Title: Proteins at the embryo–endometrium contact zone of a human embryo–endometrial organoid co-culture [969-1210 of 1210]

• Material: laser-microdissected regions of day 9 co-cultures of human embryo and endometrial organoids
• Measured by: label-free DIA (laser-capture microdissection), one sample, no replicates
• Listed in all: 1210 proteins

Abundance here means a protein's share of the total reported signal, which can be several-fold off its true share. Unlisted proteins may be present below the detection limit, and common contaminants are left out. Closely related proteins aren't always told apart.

ZFP36L1 (mRNA decay activator protein ZFP36L1): 150 ppm; SACM1L (Phosphatidylinositol-3-phosphatase SAC1): 150 ppm; PDXDC1 (Pyridoxal-dependent decarboxylase domain-containing protein 1): 150 ppm; NUP205 (Nuclear pore complex protein Nup205): 150 ppm; TBL2 (Transducin beta-like protein 2): 150 ppm; STAU1 (Double-stranded RNA-binding protein Staufen homolog 1): 150 ppm; PRMT1 (Protein arginine N-methyltransferase 1): 150 ppm; AP1M2 (AP-1 complex subunit mu-2): 150 ppm; CHMP1B (Charged multivesicular body protein 1b): 150 ppm; HPCAL1 (Hippocalcin-like protein 1): 150 ppm; DDX47 (Probable ATP-dependent RNA helicase DDX47): 150 ppm; RBM4B/RBM4 (RNA-binding protein 4B): 150 ppm; SLC30A1 (Proton-coupled zinc antiporter SLC30A1): 150 ppm; PDCD11 (Protein RRP5 homolog): 150 ppm; PRPF8 (Pre-mRNA-processing-splicing factor 8): 150 ppm; TRMT112 (Multifunctional methyltransferase subunit TRM112-like protein): 150 ppm; NCSTN (Nicastrin): 150 ppm; ITGA3 (Integrin alpha-3): 150 ppm; EXOSC4 (Exosome complex component RRP41): 150 ppm; RAP2C (Ras-related protein Rap-2c): 150 ppm; USP14 (Ubiquitin carboxyl-terminal hydrolase 14): 150 ppm; FTL (Ferritin light chain): 140 ppm; NDUFS3 (NADH dehydrogenase [ubiquinone] iron-sulfur protein 3, mitochondrial): 140 ppm; PSMD8 (26S proteasome non-ATPase regulatory subunit 8): 140 ppm; NLRP11 (NACHT, LRR and PYD domains-containing protein 11): 140 ppm; TRA2A (Transformer-2 protein homolog alpha): 140 ppm; GLUD1/GLUD2 (Glutamate dehydrogenase 1, mitochondrial): 140 ppm; BLVRA (Biliverdin reductase A): 140 ppm; CKB (Creatine kinase B-type): 140 ppm.
RBM25 (RNA-binding protein 25): 140 ppm; SNX6 (Sorting nexin-6): 140 ppm; EIF4G2 (Eukaryotic translation initiation factor 4 gamma 2): 140 ppm; SEC23B (Protein transport protein Sec23B): 140 ppm; MCM6 (DNA replication licensing factor MCM6): 140 ppm; PYCR1 (Pyrroline-5-carboxylate reductase 1, mitochondrial): 140 ppm; SRPRB (Signal recognition particle receptor subunit beta): 140 ppm; ALDH18A1 (Delta-1-pyrroline-5-carboxylate synthase): 140 ppm; NMT1 (Glycylpeptide N-tetradecanoyltransferase 1): 140 ppm; UGGT1 (UDP-glucose:glycoprotein glucosyltransferase 1): 140 ppm; AAAS (Aladin): 140 ppm; WFS1 (Wolframin): 140 ppm; MRPL12 (Large ribosomal subunit protein bL12m): 140 ppm; TSR1 (Pre-rRNA-processing protein TSR1 homolog): 140 ppm; NAP1L1 (Nucleosome assembly protein 1-like 1): 140 ppm; MFSD10 (Major facilitator superfamily domain-containing protein 10): 140 ppm; EIF3M (Eukaryotic translation initiation factor 3 subunit M): 140 ppm; DDX46 (Probable ATP-dependent RNA helicase DDX46): 140 ppm; MARS1 (Methionine--tRNA ligase, cytoplasmic): 140 ppm; CPA4 (Carboxypeptidase A4): 140 ppm; NUP98 (Nuclear pore complex protein Nup98-Nup96): 140 ppm; TCOF1 (Treacle protein): 140 ppm; SNX5 (Sorting nexin-5): 140 ppm; DNMT1 (DNA (cytosine-5)-methyltransferase 1): 140 ppm; LRP1 (Prolow-density lipoprotein receptor-related protein 1): 140 ppm; MCM4 (DNA replication licensing factor MCM4): 140 ppm; NLRP5 (NACHT, LRR and PYD domains-containing protein 5): 140 ppm; EHD4 (EH domain-containing protein 4): 130 ppm; PLIN3 (Perilipin-3): 130 ppm.
CHD4/CHD5 (Chromodomain-helicase-DNA-binding protein 4): 130 ppm; PRPS2 (Ribose-phosphate pyrophosphokinase 2): 130 ppm; MYO6 (Unconventional myosin-VI): 130 ppm; NNT (NAD(P) transhydrogenase, mitochondrial): 130 ppm; NOP2 (28S rRNA (cytosine(4447)-C(5))-methyltransferase): 130 ppm; BCLAF1 (Bcl-2-associated transcription factor 1): 130 ppm; HEATR1 (HEAT repeat-containing protein 1): 130 ppm; MTCH2 (Mitochondrial carrier homolog 2): 130 ppm; RNPEP (Aminopeptidase B): 130 ppm; NPLOC4 (Nuclear protein localization protein 4 homolog): 130 ppm; SKP1 (S-phase kinase-associated protein 1): 130 ppm; NQO1 (NAD(P)H dehydrogenase [quinone] 1): 130 ppm; MANF (Mesencephalic astrocyte-derived neurotrophic factor): 130 ppm; NUP153 (Nuclear pore complex protein Nup153): 130 ppm; LPCAT1 (Lysophosphatidylcholine acyltransferase 1): 130 ppm; KLC1 (Kinesin light chain 1): 130 ppm; PRKAG1 (5'-AMP-activated protein kinase subunit gamma-1): 130 ppm; DDX23 (Probable ATP-dependent RNA helicase DDX23): 130 ppm; A1BG (Alpha-1B-glycoprotein): 130 ppm; HUWE1 (E3 ubiquitin-protein ligase HUWE1): 130 ppm; HEXIM1 (Protein HEXIM1): 120 ppm; ATP1B3 (Sodium/potassium-transporting ATPase subunit beta-3): 120 ppm; CAB39 (Calcium-binding protein 39): 120 ppm; PCNA (Proliferating cell nuclear antigen): 120 ppm; SLC1A5 (Neutral amino acid transporter B(0)): 120 ppm; TOR1AIP1 (Torsin-1A-interacting protein 1): 120 ppm; SMARCC1 (SWI/SNF complex subunit SMARCC1): 120 ppm; MAPRE1 (Microtubule-associated protein RP/EB family member 1): 120 ppm; PSME3 (Proteasome activator complex subunit 3): 120 ppm.
NUP160 (Nuclear pore complex protein Nup160): 120 ppm; AKR7A2 (Aflatoxin B1 aldehyde reductase member 2): 120 ppm; CSDE1 (Cold shock domain-containing protein E1): 120 ppm; XPNPEP1 (Xaa-Pro aminopeptidase 1): 120 ppm; ARFIP1 (Arfaptin-1): 120 ppm; IPO5 (Importin-5): 120 ppm; ITGAV (Integrin alpha-V): 120 ppm; SDHA (Succinate dehydrogenase [ubiquinone] flavoprotein subunit, mitochondrial): 120 ppm; KPNA2 (Importin subunit alpha-1): 120 ppm; STUB1 (E3 ubiquitin-protein ligase CHIP): 120 ppm; C1QBP (Complement component 1 Q subcomponent-binding protein, mitochondrial): 120 ppm; SUPT5H (Transcription elongation factor SPT5): 120 ppm; ERLIN1 (Erlin-1): 120 ppm; AP3B1 (AP-3 complex subunit beta-1): 120 ppm; CLUH (Clustered mitochondria protein homolog): 120 ppm; IGF2BP3 (Insulin-like growth factor 2 mRNA-binding protein 3): 110 ppm; TMOD3 (Tropomodulin-3): 110 ppm; CORO2A (Coronin-2A): 110 ppm; DIS3 (Exosome complex exonuclease RRP44): 110 ppm; PRKAR1A (cAMP-dependent protein kinase type I-alpha regulatory subunit): 110 ppm; OGDH (2-oxoglutarate dehydrogenase complex component E1): 110 ppm; HP1BP3 (Heterochromatin protein 1-binding protein 3): 110 ppm; NOP56 (Nucleolar protein 56): 110 ppm; EXOSC2 (Exosome complex component RRP4): 110 ppm; USP5 (Ubiquitin carboxyl-terminal hydrolase 5): 110 ppm; CD59 (CD59 glycoprotein): 110 ppm; SRP9 (Signal recognition particle 9 kDa protein): 110 ppm; NAA50 (N-alpha-acetyltransferase 50): 110 ppm; ITGA2 (Integrin alpha-2): 110 ppm.
H1-10 (Histone H1.10): 110 ppm; TUBB3 (Tubulin beta-3 chain): 110 ppm; PELP1 (Proline-, glutamic acid- and leucine-rich protein 1): 110 ppm; CTH (Cystathionine gamma-lyase): 110 ppm; CNOT1 (CCR4-NOT transcription complex subunit 1): 110 ppm; DDAH2 (Putative hydrolase DDAH2): 110 ppm; NUP35 (Nucleoporin NUP35): 110 ppm; PKP4 (Plakophilin-4): 110 ppm; PPM1G (Protein phosphatase 1G): 110 ppm; PBDC1 (Protein PBDC1): 110 ppm; LONP1 (Lon protease homolog, mitochondrial): 110 ppm; EXOSC10 (Exosome complex component 10): 110 ppm; COPS6 (COP9 signalosome complex subunit 6): 110 ppm; NLRP13 (NACHT, LRR and PYD domains-containing protein 13): 110 ppm; FLII (Protein flightless-1 homolog): 110 ppm; DAG1 (Dystroglycan 1): 110 ppm; MTA2 (Metastasis-associated protein MTA2): 110 ppm; DIAPH1 (Protein diaphanous homolog 1): 110 ppm; MTREX (Exosome RNA helicase MTR4): 110 ppm; BAG6 (Large proline-rich protein BAG6): 110 ppm; EIF2A (Eukaryotic translation initiation factor 2A): 110 ppm; PAK2 (Serine/threonine-protein kinase PAK 2): 100 ppm; SEH1L (Nucleoporin SEH1): 100 ppm; PPID (Peptidyl-prolyl cis-trans isomerase D): 100 ppm; CYB5R2 (NADH-cytochrome b5 reductase 2): 100 ppm; SCP2 (Sterol carrier protein 2): 100 ppm; APOL2 (Apolipoprotein L2): 100 ppm; AIMP1 (Aminoacyl tRNA synthase complex-interacting multifunctional protein 1): 100 ppm; DNPEP (Aspartyl aminopeptidase): 100 ppm.
UPF1 (Regulator of nonsense transcripts 1): 100 ppm; KIF13B (Kinesin-like protein KIF13B): 100 ppm; PAWR (PRKC apoptosis WT1 regulator protein): 100 ppm; FAH (Fumarylacetoacetase): 100 ppm; MGST3 (Glutathione S-transferase 3, mitochondrial): 100 ppm; NUMA1 (Nuclear mitotic apparatus protein 1): 100 ppm; SARS1 (Serine--tRNA ligase, cytoplasmic): 100 ppm; MCM7 (DNA replication licensing factor MCM7): 100 ppm; HLA-B (HLA class I histocompatibility antigen, B alpha chain): 100 ppm; DERA (Deoxyribose-phosphate aldolase): 99 ppm; RPL36 (Large ribosomal subunit protein eL36): 99 ppm; DECR1 (2,4-dienoyl-CoA reductase [(3E)-enoyl-CoA-producing], mitochondrial): 99 ppm; TNFAIP2 (Tumor necrosis factor alpha-induced protein 2): 99 ppm; ADK (Adenosine kinase): 98 ppm; GAPVD1 (GTPase-activating protein and VPS9 domain-containing protein 1): 98 ppm; TCL1A (T-cell leukemia/lymphoma protein 1A): 96 ppm; APP (Amyloid-beta precursor protein): 96 ppm; DKC1 (H/ACA ribonucleoprotein complex subunit DKC1): 96 ppm; CMAS (N-acylneuraminate cytidylyltransferase): 96 ppm; ERGIC3 (Endoplasmic reticulum-Golgi intermediate compartment protein 3): 96 ppm; RAB10 (Ras-related protein Rab-10): 95 ppm; TOMM34 (Mitochondrial import receptor subunit TOM34): 94 ppm; EPS15L1 (Epidermal growth factor receptor substrate 15-like 1): 94 ppm; DNAJC10 (DnaJ homolog subfamily C member 10): 93 ppm; YTHDF2 (YTH domain-containing family protein 2): 93 ppm; XRN2 (5'-3' exoribonuclease 2): 93 ppm; METAP2 (Methionine aminopeptidase 2): 93 ppm; SLC25A6 (ADP/ATP translocase 3): 92 ppm; MCM5 (DNA replication licensing factor MCM5): 92 ppm.
EPS8L1 (Epidermal growth factor receptor kinase substrate 8-like protein 1): 92 ppm; IARS2 (Isoleucine--tRNA ligase, mitochondrial): 91 ppm; BAG3 (BAG family molecular chaperone regulator 3): 91 ppm; YOD1 (Ubiquitin thioesterase OTU1): 91 ppm; IQGAP2 (Ras GTPase-activating-like protein IQGAP2): 90 ppm; SERPINA4 (Kallistatin): 89 ppm; ALDH7A1 (Alpha-aminoadipic semialdehyde dehydrogenase): 89 ppm; CDK2 (Cyclin-dependent kinase 2): 89 ppm; GOLGB1 (Golgin subfamily B member 1): 89 ppm; NLRP9 (NACHT, LRR and PYD domains-containing protein 9): 89 ppm; LRBA (Lipopolysaccharide-responsive and beige-like anchor protein): 88 ppm; ALDH1A1 (Aldehyde dehydrogenase 1A1): 88 ppm; DNAJC7 (DnaJ homolog subfamily C member 7): 88 ppm; ACBD3 (Golgi resident protein GCP60): 87 ppm; ARFGAP1 (ADP-ribosylation factor GTPase-activating protein 1): 87 ppm; SAP30BP (SAP30-binding protein): 87 ppm; TWF1 (Twinfilin-1): 87 ppm; PBXIP1 (Pre-B-cell leukemia transcription factor-interacting protein 1): 85 ppm; SERPINB8 (Serpin B8): 84 ppm; S100A16 (Protein S100-A16): 83 ppm; PDXK (Pyridoxal kinase): 83 ppm; AGL (Glycogen debranching enzyme): 83 ppm; SGPL1 (Sphingosine-1-phosphate lyase 1): 83 ppm; GEMIN5 (Gem-associated protein 5): 82 ppm; PLEKHF1 (Pleckstrin homology domain-containing family F member 1): 81 ppm; USP10 (Ubiquitin carboxyl-terminal hydrolase 10): 80 ppm; PALLD (Palladin): 80 ppm; USP9X (Ubiquitin carboxyl-terminal hydrolase 9X): 78 ppm; SMARCA4 (SWI/SNF-related matrix-associated actin-dependent regulator of chromatin subfamily A member 4): 78 ppm.
POLR2A (DNA-directed RNA polymerase II subunit RPB1): 78 ppm; RTN4 (Reticulon-4): 77 ppm; PITPNB (Phosphatidylinositol transfer protein beta isoform): 77 ppm; CDK11B/CDK11A (Cyclin-dependent kinase 11B): 76 ppm; ANKZF1 (tRNA endonuclease ANKZF1): 76 ppm; HAL (Histidine ammonia-lyase): 76 ppm; NHP2 (H/ACA ribonucleoprotein complex subunit 2): 76 ppm; PROM1 (Prominin-1): 75 ppm; TRIM71 (E3 ubiquitin-protein ligase TRIM71): 75 ppm; SEC63 (Translocation protein SEC63 homolog): 75 ppm; GOLGA2 (Golgin subfamily A member 2): 74 ppm; MAP1S (Microtubule-associated protein 1S): 73 ppm; TOP2B (DNA topoisomerase 2-beta): 72 ppm; UMPS (Uridine 5'-monophosphate synthase): 72 ppm; SON (Protein SON): 70 ppm; SYAP1 (Synapse-associated protein 1): 69 ppm; STK24 (Serine/threonine-protein kinase 24): 67 ppm; CBS (Cystathionine beta-synthase): 67 ppm; MAN2A1 (Alpha-mannosidase 2): 66 ppm; RBM26 (RNA-binding protein 26): 66 ppm; ALDH3A2 (Aldehyde dehydrogenase family 3 member A2): 66 ppm; ABCF2 (ATP-binding cassette sub-family F member 2): 66 ppm; CYC1 (Cytochrome c1, heme protein, mitochondrial): 65 ppm; SF1 (Splicing factor 1): 64 ppm; PRKRA (Interferon-inducible double-stranded RNA-dependent protein kinase activator A): 64 ppm; DPP3 (Dipeptidyl peptidase 3): 64 ppm; GLG1 (Golgi apparatus protein 1): 63 ppm; NEU2 (Sialidase-2): 63 ppm; ACAA2 (3-ketoacyl-CoA thiolase, mitochondrial): 61 ppm.
NXF1 (Nuclear RNA export factor 1): 57 ppm; SRRM1 (Serine/arginine repetitive matrix protein 1): 57 ppm; PPP2R5E (Serine/threonine-protein phosphatase 2A 56 kDa regulatory subunit epsilon isoform): 57 ppm; PPP1R12A (Protein phosphatase 1 regulatory subunit 12A): 54 ppm; RPS24 (Small ribosomal subunit protein eS24): 52 ppm; PRPF4 (U4/U6 small nuclear ribonucleoprotein Prp4): 51 ppm; SEMA4C (Semaphorin-4C): 50 ppm; SLC34A2 (Sodium-dependent phosphate transport protein 2B): 32 ppm; PLAA (Phospholipase A-2-activating protein): 30 ppm; TKFC (Triokinase/FMN cyclase): 21 ppm.